## Phospholipid scramblase 3 (PLSCR3) in Equus caballus

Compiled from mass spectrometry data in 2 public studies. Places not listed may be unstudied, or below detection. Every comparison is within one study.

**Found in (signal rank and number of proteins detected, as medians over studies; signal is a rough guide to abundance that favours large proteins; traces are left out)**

- deep digital flexor tendon [rank 950 of 3900 (1 study)]
- superficial digital flexor tendon [rank 1300 of 4600 (1 study)]
- myofibroblasts [rank 1500 of 3200 (1 study)]

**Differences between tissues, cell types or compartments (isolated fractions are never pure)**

- Equus caballus; deep digital flexor tendon vs common digital extensor tendon: 2.1-fold higher (n=19)